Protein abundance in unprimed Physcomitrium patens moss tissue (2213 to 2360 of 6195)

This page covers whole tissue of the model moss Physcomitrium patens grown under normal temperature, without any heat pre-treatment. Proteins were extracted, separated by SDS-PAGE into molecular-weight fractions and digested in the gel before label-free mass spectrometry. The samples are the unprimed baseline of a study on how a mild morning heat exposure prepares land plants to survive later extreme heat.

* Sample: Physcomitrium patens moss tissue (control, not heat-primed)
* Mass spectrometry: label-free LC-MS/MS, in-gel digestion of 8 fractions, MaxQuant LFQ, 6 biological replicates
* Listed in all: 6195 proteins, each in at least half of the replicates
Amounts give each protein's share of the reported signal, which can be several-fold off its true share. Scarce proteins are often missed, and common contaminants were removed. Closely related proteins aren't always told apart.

Uncharacterized protein (PHYPADRAFT_233874) from Physcomitrium patens: 25 ppm; Sucrose synthase (PHYPADRAFT_197679) from Physcomitrella patens: 25 ppm; Predicted protein (PHYPADRAFT_55238) from Physcomitrella patens: 25 ppm; Sucrose synthase (PHYPADRAFT_119166) from Physcomitrella patens: 25 ppm; MOB kinase activator-like 1A (PHYPADRAFT_214279) from Physcomitrium patens: 25 ppm; Predicted protein (PHYPADRAFT_222278) from Physcomitrella patens: 25 ppm; Predicted protein (PHYPADRAFT_207554) from Physcomitrella patens: 25 ppm; 40S ribosomal protein S4 (PHYPADRAFT_64135) from Physcomitrium patens: 25 ppm; Molybdopterin synthase catalytic subunit (PHYPADRAFT_124904) from Physcomitrium patens: 25 ppm; E2 ubiquitin-conjugating enzyme (PHYPADRAFT_161932) from Physcomitrium patens: 25 ppm; Predicted protein (PHYPADRAFT_207186) from Physcomitrella patens: 25 ppm; Predicted protein (PHYPADRAFT_133099) from Physcomitrella patens: 24 ppm; Predicted protein (PHYPADRAFT_112020) from Physcomitrella patens: 24 ppm; Elongation factor 1 alpha (PHYPADRAFT_212963) from Physcomitrium patens: 24 ppm; Predicted protein (PHYPADRAFT_89593) from Physcomitrella patens: 24 ppm; COV1-like protein (PHYPADRAFT_209053) from Physcomitrium patens: 24 ppm; Predicted protein (PHYPADRAFT_93994) from Physcomitrella patens: 24 ppm; Predicted protein (PHYPADRAFT_187728) from Physcomitrella patens: 24 ppm; RRM domain-containing protein (PHYPADRAFT_210582) from Physcomitrium patens: 24 ppm; Sec-independent protein translocase protein TATB, chloroplastic (PHYPADRAFT_109121) from Physcomitrium patens: 24 ppm.
Predicted protein (PHYPADRAFT_160662) from Physcomitrella patens: 24 ppm; SHSP domain-containing protein (PHYPADRAFT_213039) from Physcomitrium patens: 24 ppm; AMP-dependent synthetase/ligase domain-containing protein (PHYPADRAFT_228033) from Physcomitrium patens: 24 ppm; Predicted protein (PHYPADRAFT_171090) from Physcomitrella patens: 24 ppm; Uncharacterized protein (PHYPADRAFT_108284) from Physcomitrium patens: 24 ppm; Spermatogenesis-associated protein 20-like TRX domain-containing protein (PHYPADRAFT_205191) from Physcomitrium patens: 24 ppm; Translation machinery-associated protein 22 (PHYPADRAFT_211491) from Physcomitrium patens: 24 ppm; Predicted protein (PHYPADRAFT_57202) from Physcomitrella patens: 24 ppm; BOS complex subunit TMEM147 (PHYPADRAFT_107440) from Physcomitrium patens: 24 ppm; ATP-binding cassette transporter, subfamily B, member 8, group TAP protein PpABCB8 (ppabcb8) from Physcomitrella patens: 24 ppm; Xaa-Pro aminopeptidase P (PHYPADRAFT_227184) from Physcomitrium patens: 24 ppm; Predicted protein (PHYPADRAFT_195956) from Physcomitrella patens: 24 ppm; Mitochondrial import inner membrane translocase subunit (PHYPADRAFT_104663) from Physcomitrium patens: 24 ppm; Predicted protein (PHYPADRAFT_142581) from Physcomitrella patens: 24 ppm; Alpha-1,4 glucan phosphorylase (PHYPADRAFT_178393) from Physcomitrella patens: 24 ppm; Homoserine dehydrogenase (PHYPADRAFT_131281) from Physcomitrium patens: 24 ppm; Predicted protein (PHYPADRAFT_133776) from Physcomitrella patens: 24 ppm; Allene oxide synthase (PHYPADRAFT_214061) from Physcomitrium patens: 24 ppm; Uncharacterized protein (PHYPADRAFT_126332) from Physcomitrella patens: 24 ppm; Geranylgeranyl diphosphate reductase, chloroplastic (PHYPADRAFT_165954) from Physcomitrium patens: 24 ppm.
Predicted protein (PHYPADRAFT_221337) from Physcomitrella patens: 24 ppm; Thioredoxin-like protein YLS8 (PHYPADRAFT_217419) from Physcomitrium patens: 24 ppm; Predicted protein (PHYPADRAFT_48073) from Physcomitrella patens: 24 ppm; Endoplasmic reticulum transmembrane protein (PHYPADRAFT_208270) from Physcomitrium patens: 24 ppm; Predicted protein (PHYPADRAFT_163909) from Physcomitrella patens: 24 ppm; Predicted protein (PHYPADRAFT_166497) from Physcomitrella patens: 24 ppm; 60S ribosomal protein L38 (PHYPADRAFT_108135) from Physcomitrium patens: 24 ppm; Predicted protein (PHYPADRAFT_161444) from Physcomitrella patens: 24 ppm; Large ribosomal subunit protein bL27c (PHYPADRAFT_168116) from Physcomitrium patens: 24 ppm; Predicted protein (PHYPADRAFT_80579) from Physcomitrella patens: 24 ppm; Nucleosome assembly protein family (NFA1503) from Physcomitrium patens: 24 ppm; 60S ribosomal protein L7a (PHYPADRAFT_186119) from Physcomitrium patens: 24 ppm; Alpha-dioxygenase (PHYPADRAFT_191272) from Physcomitrium patens: 24 ppm; Predicted protein (PHYPADRAFT_132755) from Physcomitrella patens: 24 ppm; Predicted protein (PHYPADRAFT_159641) from Physcomitrella patens: 24 ppm; Predicted protein (PHYPADRAFT_137698) from Physcomitrella patens: 24 ppm; 3-methyl-2-oxobutanoate hydroxymethyltransferase (PHYPADRAFT_234331) from Physcomitrium patens: 24 ppm; Predicted protein (PHYPADRAFT_144628) from Physcomitrella patens: 24 ppm; Predicted protein (PHYPADRAFT_225686) from Physcomitrella patens: 23 ppm; Predicted protein (PHYPADRAFT_132176) from Physcomitrella patens: 23 ppm.
assimilatory sulfite reductase (ferredoxin) (PHYPADRAFT_148684) from Physcomitrium patens: 23 ppm; Photosystem II 10 kDa polypeptide, chloroplastic (PHYPADRAFT_163305) from Physcomitrium patens: 23 ppm; Uncharacterized protein (PpLOX7) from Physcomitrella patens: 23 ppm; 4Fe-4S ferredoxin-type domain-containing protein (PHYPADRAFT_165114) from Physcomitrium patens: 23 ppm; Methyltransferase (PHYPADRAFT_97869) from Physcomitrium patens: 23 ppm; Predicted protein (PHYPADRAFT_130836) from Physcomitrella patens: 23 ppm; Plasma membrane ATPase (PHYPADRAFT_153928) from Physcomitrella patens: 23 ppm; Predicted protein (PHYPADRAFT_26730) from Physcomitrella patens: 23 ppm; Anaphase-promoting complex subunit 4 WD40 domain-containing protein (PHYPADRAFT_105021) from Physcomitrium patens: 23 ppm; UDP-N-acetylglucosamine pyrophosphorylase (PHYPADRAFT_203101) from Physcomitrium patens: 23 ppm; tRNA-binding domain-containing protein (PHYPADRAFT_162636) from Physcomitrium patens: 23 ppm; Predicted protein (PHYPADRAFT_163173) from Physcomitrella patens: 23 ppm; DNA damage-binding protein 1 (PHYPADRAFT_101177) from Physcomitrium patens: 23 ppm; V-type proton ATPase subunit G (PHYPADRAFT_177548) from Physcomitrium patens: 23 ppm; Coatomer subunit epsilon (PHYPADRAFT_169035) from Physcomitrium patens: 23 ppm; MHD domain-containing protein (PHYPADRAFT_172080) from Physcomitrium patens: 23 ppm; 40S ribosomal protein S3a (PHYPADRAFT_212515) from Physcomitrium patens: 23 ppm; Predicted protein (PHYPADRAFT_123617) from Physcomitrella patens: 23 ppm; Predicted protein (PHYPADRAFT_164784) from Physcomitrella patens: 23 ppm; Predicted protein (PHYPADRAFT_193513) from Physcomitrella patens: 23 ppm.
Lysine--tRNA ligase (PHYPADRAFT_224886) from Physcomitrella patens: 23 ppm; HMA domain-containing protein (PHYPADRAFT_160584) from Physcomitrium patens: 23 ppm; Inositol-1-monophosphatase (PHYPADRAFT_223991) from Physcomitrium patens: 23 ppm; Uncharacterized protein (PHYPADRAFT_178577) from Physcomitrium patens: 23 ppm; 2-phytyl-1,4-beta-naphthoquinone methyltransferase, chloroplastic (MENG) from Physcomitrella patens: 23 ppm; Predicted protein (PHYPADRAFT_148171) from Physcomitrella patens: 23 ppm; Predicted protein (PHYPADRAFT_8489) from Physcomitrella patens: 23 ppm; Mg-protoporphyrin IX chelatase (PHYPADRAFT_119751) from Physcomitrium patens: 23 ppm; Predicted protein (PHYPADRAFT_189585) from Physcomitrella patens: 23 ppm; Predicted protein (PHYPADRAFT_134631) from Physcomitrella patens: 23 ppm; Predicted protein (PHYPADRAFT_185944) from Physcomitrella patens: 23 ppm; Predicted protein (PHYPADRAFT_118254) from Physcomitrella patens: 23 ppm; Predicted protein (PHYPADRAFT_220091) from Physcomitrella patens: 23 ppm; Predicted protein (PHYPADRAFT_169177) from Physcomitrella patens: 23 ppm; Predicted protein (PHYPADRAFT_122951) from Physcomitrella patens: 23 ppm; Predicted protein (PHYPADRAFT_143123) from Physcomitrella patens: 23 ppm; Predicted protein (PHYPADRAFT_122112) from Physcomitrella patens: 22 ppm; Cullin-1 (PHYPADRAFT_167405) from Physcomitrium patens: 22 ppm; Plastid lipid-associated protein/fibrillin conserved domain-containing protein (PHYPADRAFT_202760) from Physcomitrium patens: 22 ppm; Predicted protein (PHYPADRAFT_112665) from Physcomitrella patens: 22 ppm.
Predicted protein (PHYPADRAFT_191273) from Physcomitrella patens: 22 ppm; Xyloglucan endotransglucosylase/hydrolase (PHYPADRAFT_150064) from Physcomitrella patens: 22 ppm; Predicted protein (PHYPADRAFT_136596) from Physcomitrella patens: 22 ppm; Glucose-methanol-choline oxidoreductase N-terminal domain-containing protein (PHYPADRAFT_201901) from Physcomitrium patens: 22 ppm; Predicted protein (PHYPADRAFT_146224) from Physcomitrella patens: 22 ppm; ATP-binding cassette transporter, subfamily F, member 4 protein PpABCF4 (ppabcf4) from Physcomitrium patens: 22 ppm; Diphosphomevalonate decarboxylase (PHYPADRAFT_107531) from Physcomitrium patens: 22 ppm; Predicted protein (PHYPADRAFT_10019) from Physcomitrella patens: 22 ppm; Serine/threonine-protein phosphatase (PHYPADRAFT_193894) from Physcomitrium patens: 22 ppm; Uncharacterized protein (PHYPADRAFT_126361) from Physcomitrella patens: 22 ppm; Endoplasmic reticulum transmembrane protein (PHYPADRAFT_169190) from Physcomitrium patens: 22 ppm; AB hydrolase-1 domain-containing protein (PHYPADRAFT_222694) from Physcomitrium patens: 22 ppm; Trafficking protein particle complex subunit (PHYPADRAFT_224875) from Physcomitrium patens: 22 ppm; NADH-cytochrome b5 reductase (PHYPADRAFT_218930) from Physcomitrium patens: 22 ppm; Predicted protein (PHYPADRAFT_184915) from Physcomitrella patens: 22 ppm; Anamorsin homolog 2 (PHYPADRAFT_215969) from Physcomitrium patens: 22 ppm; T-complex protein 1 subunit alpha (PHYPADRAFT_106753) from Physcomitrium patens: 22 ppm; Uncharacterized protein (PHYPADRAFT_93418) from Physcomitrium patens: 22 ppm; Predicted protein (PHYPADRAFT_10739) from Physcomitrella patens: 22 ppm; tryptophan--tRNA ligase (PHYPADRAFT_65203) from Physcomitrium patens: 22 ppm.
GDP-mannose 4,6-dehydratase (PHYPADRAFT_141365) from Physcomitrium patens: 22 ppm; ATP-binding cassette transporter, subfamily F, member 1 protein PpABCF1 (ppabcf1) from Physcomitrium patens: 22 ppm; Predicted protein (PHYPADRAFT_124044) from Physcomitrella patens: 22 ppm; ATP-dependent (S)-NAD(P)H-hydrate dehydratase (PHYPADRAFT_121160) from Physcomitrium patens: 22 ppm; Predicted protein (PHYPADRAFT_143810) from Physcomitrella patens: 22 ppm; Uncharacterized protein (PHYPADRAFT_161687) from Physcomitrium patens: 22 ppm; Vesicle-fusing ATPase (PHYPADRAFT_233323) from Physcomitrium patens: 22 ppm; Predicted protein (PHYPADRAFT_143777) from Physcomitrella patens: 22 ppm; Predicted protein (PHYPADRAFT_15911) from Physcomitrella patens: 22 ppm; ER membrane protein complex subunit 10 (PHYPADRAFT_162786) from Physcomitrium patens: 22 ppm; Rab7/RabG-family small GTPase (RabG11) from Physcomitrium patens: 22 ppm; 2,4-dienoyl-CoA reductase [(3E)-enoyl-CoA-producing] (PHYPADRAFT_207588) from Physcomitrium patens: 22 ppm; Predicted protein (PHYPADRAFT_186785) from Physcomitrella patens: 22 ppm; Proteasome subunit beta type (PHYPADRAFT_166946) from Physcomitrium patens: 22 ppm; Predicted protein (PHYPADRAFT_28204) from Physcomitrella patens: 22 ppm; CTP synthase (PHYPADRAFT_218659) from Physcomitrium patens: 22 ppm; Predicted protein (PHYPADRAFT_19879) from Physcomitrella patens: 22 ppm; Uncharacterized protein (PHYPADRAFT_197852) from Physcomitrium patens: 21 ppm; Predicted protein (PHYPADRAFT_172150) from Physcomitrella patens: 21 ppm; Predicted protein (PHYPADRAFT_143941) from Physcomitrella patens: 21 ppm.
Predicted protein (PHYPADRAFT_206609) from Physcomitrella patens: 21 ppm; NADH:ubiquinone oxidoreductase 76 kDa subunit (PHYPADRAFT_168248) from Physcomitrium patens: 21 ppm; Predicted protein (PHYPADRAFT_86298) from Physcomitrella patens: 21 ppm; Predicted protein (PHYPADRAFT_186552) from Physcomitrella patens: 21 ppm; Predicted protein (PHYPADRAFT_47218) from Physcomitrella patens: 21 ppm; 60S acidic ribosomal protein P0 (PHYPADRAFT_180102) from Physcomitrium patens: 21 ppm; Uncharacterized protein (PHYPADRAFT_111280) from Physcomitrella patens: 21 ppm; Arogenate dehydratase (PHYPADRAFT_117312) from Physcomitrella patens: 21 ppm.